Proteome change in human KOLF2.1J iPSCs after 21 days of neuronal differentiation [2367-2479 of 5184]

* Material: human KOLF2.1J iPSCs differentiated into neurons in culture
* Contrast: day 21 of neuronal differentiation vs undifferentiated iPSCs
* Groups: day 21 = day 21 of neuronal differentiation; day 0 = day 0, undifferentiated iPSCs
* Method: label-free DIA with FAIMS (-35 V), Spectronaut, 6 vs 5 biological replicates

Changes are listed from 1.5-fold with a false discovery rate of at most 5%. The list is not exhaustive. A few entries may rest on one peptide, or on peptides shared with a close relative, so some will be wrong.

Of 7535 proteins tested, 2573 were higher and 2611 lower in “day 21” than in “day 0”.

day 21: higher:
* HGD – Homogentisate 1,2-dioxygenase: 3.9×, 6/6 agree, q=6e-05
* SLC36A4 – Neutral amino acid uniporter 4: 3.9×, 6/6 agree, q=7e-06
* MAGI3 – Membrane-associated guanylate kinase, WW and PDZ domain-containing protein 3: 3.9×, 6/6 agree, q=2e-05
* DPF1 – Zinc finger protein neuro-d4: 3.9×, 6/6 agree, q=0.0009
* STBD1 – Starch-binding domain-containing protein 1: 3.9×, 3/3 agree, q=0.005
* PGLS – 6-phosphogluconolactonase: 3.9×, 6/6 agree, q=2e-07
* SP4 – Transcription factor Sp4: 3.9×, 5/5 agree, q=7e-06
* DMWD – Dystrophia myotonica WD repeat-containing protein: 3.9×, 6/6 agree, q=1e-06
* OCRL – Inositol polyphosphate 5-phosphatase OCRL: 3.9×, 6/6 agree, q=1e-10
* TCAF1 – TRPM8 channel-associated factor 1: 3.9×, 6/6 agree, q=1e-12
* LOC122526780 – Uncharacterized protein: 3.9×, 3/3 agree, q=3e-05
* KDM4C – Lysine-specific demethylase 4C: 3.9×, 3/3 agree, q=0.002
* AP2A2 – AP-2 complex subunit alpha-2: 3.9×, 6/6 agree, q=7e-13
* HS6ST1 – Heparan-sulfate 6-O-sulfotransferase 1: 3.9×, 6/6 agree, q=0.03
* MTG1 – Mitochondrial ribosome-associated GTPase 1: 3.9×, 6/6 agree, q=2e-08
* KCTD12 – BTB/POZ domain-containing protein KCTD12: 3.9×, 6/6 agree, q=2e-12
* PDP1 – [Pyruvate dehydrogenase [acetyl-transferring]]-phosphatase 1, mitochondrial: 3.9×, 6/6 agree, q=2e-09
* PIK3C2B – Phosphatidylinositol 4-phosphate 3-kinase C2 domain-containing subunit beta: 3.9×, 6/6 agree, q=2e-09
* SLC30A1 – Proton-coupled zinc antiporter SLC30A1: 3.9×, 6/6 agree, q=6e-07
* MGST3 – Glutathione S-transferase 3, mitochondrial: 3.8×, 6/6 agree, q=1e-06
* RAP2C – Ras-related protein Rap-2c: 3.8×, 6/6 agree, q=6e-10
* SLC25A20 – Mitochondrial carnitine/acylcarnitine carrier protein: 3.8×, 6/6 agree, q=1e-06
* ZNF552 – Zinc finger protein 552: 3.8×, 2/2 agree, q=0.0004
* HDHD2 – Haloacid dehalogenase-like hydrolase domain-containing protein 2: 3.8×, 6/6 agree, q=1e-06
* LZTS1 – Leucine zipper putative tumor suppressor 1: 3.8×, 6/6 agree, q=1e-10
* NAPG – Gamma-soluble NSF attachment protein: 3.8×, 6/6 agree, q=1e-07
* RIMS2 – Regulating synaptic membrane exocytosis 2: 3.8×, 6/6 agree, q=5e-05
* VDAC2 – Non-selective voltage-gated ion channel VDAC2: 3.8×, 6/6 agree, q=4e-11
* TMCC1 – Transmembrane and coiled-coil domains protein 1: 3.8×, 6/6 agree, q=2e-06
* TUBB – Tubulin beta chain: 3.8×, 6/6 agree, q=4e-09
* MAP4K5 – Mitogen-activated protein kinase kinase kinase kinase 5: 3.8×, 6/6 agree, q=5e-10
* TUBB4A – Tubulin beta-4A chain: 3.7×, 6/6 agree, q=2e-11
* PLPP7 – Inactive phospholipid phosphatase 7: 3.7×, 6/6 agree, q=3e-07
* MVK – Mevalonate kinase: 3.7×, 6/6 agree, q=1e-09
* DPP7 – Dipeptidyl peptidase 2: 3.7×, 6/6 agree, q=0.008
* CYB5D2 – Neuferricin: 3.7×, 6/6 agree, q=4e-07
* TCEAL5/TCEAL6/TCEAL3 – Transcription elongation factor A protein-like 5: 3.7×, 5/5 agree, q=0.002
* NDUFB4 – NADH dehydrogenase [ubiquinone] 1 beta subcomplex subunit 4: 3.7×, 6/6 agree, q=2e-07
* PITPNC1 – Cytoplasmic phosphatidylinositol transfer protein 1: 3.7×, 6/6 agree, q=1e-11
* ABR – Active breakpoint cluster region-related protein: 3.7×, 6/6 agree, q=2e-10
* MYADM – Myeloid-associated differentiation marker: 3.7×, 6/6 agree, q=7e-06
* DUSP19 – Dual specificity protein phosphatase 19: 3.7×, 6/6 agree, q=7e-08
* CMAS – N-acylneuraminate cytidylyltransferase: 3.7×, 6/6 agree, q=2e-11
* HNRNPK – Heterogeneous nuclear ribonucleoprotein K: 3.7×, 6/6 agree, q=9e-10
* TTC3 – E3 ubiquitin-protein ligase TTC3: 3.7×, 5/5 agree, q=0.005
* GUCY1B1 – Guanylate cyclase soluble subunit beta-1: 3.7×, 6/6 agree, q=0.0006
* PPOX – Protoporphyrinogen oxidase: 3.7×, 6/6 agree, q=2e-11
* ATP6V1G2 – V-type proton ATPase subunit G 2: 3.7×, 6/6 agree, q=8e-09
* CD151 – CD151 antigen: 3.7×, 6/6 agree, q=7e-09
* ANKMY2 – Ankyrin repeat and MYND domain-containing protein 2: 3.7×, 6/6 agree, q=2e-10
* RAB24 – Ras-related protein Rab-24: 3.7×, 6/6 agree, q=6e-06
* SDR39U1 – Epimerase family protein SDR39U1: 3.7×, 6/6 agree, q=3e-05
* PFN2 – Profilin-2: 3.7×, 6/6 agree, q=1e-09
* RAB19 – Ras-related protein Rab-19: 3.7×, 6/6 agree, q=9e-11
* RASSF4 – Ras association domain-containing protein 4: 3.7×, 6/6 agree, q=3e-06
* EIPR1 – EARP and GARP complex-interacting protein 1: 3.7×, 6/6 agree, q=9e-12
* ATP6V1G1 – V-type proton ATPase subunit G 1: 3.7×, 6/6 agree, q=6e-06

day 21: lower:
* TCEA1 – Transcription elongation factor A protein 1: 3×, 6/6 agree, q=6e-11
* PDCD2 – Programmed cell death protein 2: 3×, 6/6 agree, q=2e-09
* GNG12 – Guanine nucleotide-binding protein G(I)/G(S)/G(O) subunit gamma-12: 3×, 3/3 agree, q=0.003
* RSU1 – Ras suppressor protein 1: 3×, 6/6 agree, q=5e-10
* TBP – TATA-box-binding protein: 3×, 6/6 agree, q=0.0002
* SCAMP2 – Secretory carrier-associated membrane protein 2: 3×, 6/6 agree, q=5e-10
* RPS20 – Small ribosomal subunit protein uS10: 3×, 6/6 agree, q=9e-11
* BCL7C – B-cell CLL/lymphoma 7 protein family member C: 3×, 6/6 agree, q=2e-05
* RPL23 – Large ribosomal subunit protein uL14: 3×, 6/6 agree, q=1e-07
* ZNF724 – Zinc finger protein 724: 3×, 2/2 agree, q=0.003
* FXR1 – RNA-binding protein FXR1: 3×, 6/6 agree, q=1e-09
* WDR55 – WD repeat-containing protein 55: 3×, 6/6 agree, q=5e-09
* ARHGEF40 – Rho guanine nucleotide exchange factor 40: 3×, 6/6 agree, q=7e-08
* DMAC1 – Distal membrane-arm assembly complex protein 1: 2.9×, 6/6 agree, q=6e-08
* B4GALNT1 – Beta-1,4 N-acetylgalactosaminyltransferase 1: 2.9×, 6/6 agree, q=0.009
* PHF8 – Histone lysine demethylase PHF8: 2.9×, 6/6 agree, q=0.0001
* AKT1S1 – Proline-rich AKT1 substrate 1: 2.9×, 6/6 agree, q=2e-07
* PDE10A – cAMP and cAMP-inhibited cGMP 3',5'-cyclic phosphodiesterase 10A: 2.9×, 6/6 agree, q=6e-06
* SLC29A1 – Equilibrative nucleoside transporter 1: 2.9×, 6/6 agree, q=1e-05
* IRF2BPL – Probable E3 ubiquitin-protein ligase IRF2BPL: 2.9×, 6/6 agree, q=2e-11
* WDR59 – GATOR2 complex protein WDR59: 2.9×, 6/6 agree, q=4e-05
* GCNT2: 2.9×, 2/2 agree, q=0.005
* IPO5 – Importin-5: 2.9×, 6/6 agree, q=2e-11
* SLC25A21 – Mitochondrial 2-oxodicarboxylate carrier: 2.9×, 6/6 agree, q=2e-08
* BRIX1 – Ribosome biogenesis protein BRX1 homolog: 2.9×, 6/6 agree, q=0.0002
* BRCA2 – Breast cancer type 2 susceptibility protein: 2.9×, 2/2 agree, q=0.008
* SNRPF – Small nuclear ribonucleoprotein F: 2.9×, 6/6 agree, q=0.0001
* HSP90AB1 – Heat shock protein HSP 90-beta: 2.9×, 6/6 agree, q=9e-09
* UBR2 – E3 ubiquitin-protein ligase UBR2: 2.9×, 6/6 agree, q=0.004
* CWF19L1 – CWF19-like protein 1: 2.9×, 6/6 agree, q=1e-05
* CDKAL1 – Threonylcarbamoyladenosine tRNA methylthiotransferase: 2.9×, 6/6 agree, q=5e-07
* SSRP1 – FACT complex subunit SSRP1: 2.9×, 6/6 agree, q=4e-12
* TP53 – Cellular tumor antigen p53: 2.9×, 4/4 agree, q=0.001
* NOP16 – Nucleolar protein 16: 2.9×, 6/6 agree, q=4e-05
* CTDP1 – RNA polymerase II subunit A C-terminal domain phosphatase: 2.9×, 6/6 agree, q=2e-08
* ADAMTS7 – A disintegrin and metalloproteinase with thrombospondin motifs 7: 2.9×, 5/5 agree, q=1e-05
* PATZ1 – POZ-, AT hook-, and zinc finger-containing protein 1: 2.9×, 6/6 agree, q=1e-09
* EPHA2 – Ephrin type-A receptor 2: 2.9×, 3/3 agree, q=0.004
* RPS4X – Small ribosomal subunit protein eS4, X isoform: 2.9×, 6/6 agree, q=3e-08
* EIF3E – Eukaryotic translation initiation factor 3 subunit E: 2.9×, 6/6 agree, q=2e-10
* RANGAP1 – Ran GTPase-activating protein 1: 2.9×, 6/6 agree, q=2e-12
* GOLPH3 – Golgi phosphoprotein 3: 2.9×, 6/6 agree, q=7e-08
* RPS19BP1 – Active regulator of SIRT1: 2.9×, 6/6 agree, q=3e-08
* SHC1 – SHC-transforming protein 1: 2.9×, 6/6 agree, q=3e-10
* EIF3F – Eukaryotic translation initiation factor 3 subunit F: 2.9×, 6/6 agree, q=4e-08
* UGP2 – UTP--glucose-1-phosphate uridylyltransferase: 2.9×, 6/6 agree, q=3e-10
* KANSL1 – KAT8 regulatory NSL complex subunit 1: 2.9×, 6/6 agree, q=2e-07
* RPL13 – Large ribosomal subunit protein eL13: 2.9×, 6/6 agree, q=4e-10
* CLDN12 – Claudin-12: 2.9×, 6/6 agree, q=1e-07
* PPM1G – Protein phosphatase 1G: 2.9×, 6/6 agree, q=2e-08
* MED4 – Mediator of RNA polymerase II transcription subunit 4: 2.9×, 5/5 agree, q=5e-06
* RDX – Radixin: 2.9×, 6/6 agree, q=9e-10
* NLRP7 – NACHT, LRR and PYD domains-containing protein 7: 2.9×, 6/6 agree, q=2e-09
* KAT14 – Cysteine-rich protein 2-binding protein: 2.9×, 6/6 agree, q=2e-07
* FOXRED2 – FAD-dependent oxidoreductase domain-containing protein 2: 2.9×, 2/2 agree, q=0.02
* ATP1A1 – Sodium/potassium-transporting ATPase subunit alpha-1: 2.9×, 6/6 agree, q=2e-10